Title: ADGRE3 – Adhesion G protein-coupled receptor E3 in Homo sapiens

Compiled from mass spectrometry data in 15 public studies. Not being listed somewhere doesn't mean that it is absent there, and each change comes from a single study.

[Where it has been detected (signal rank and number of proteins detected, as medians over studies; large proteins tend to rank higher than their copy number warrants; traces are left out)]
neutrophils; rank 1200 of 3100 (4 studies, 720 to 1900)
blood neutrophils; rank 1400 of 3900 (8 studies, middle half 790 to 1700)
bronchoalveolar lavage fluid; rank 2000 of 4600 (1 study)
sputum; rank 1700 of 2600 (1 study)

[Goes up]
large extracellular vesicles isolated from blood plasma of healthy adults | 7 days storage vs immediate processing, citrate tube | quantified only in Citrate 7 d (n=3)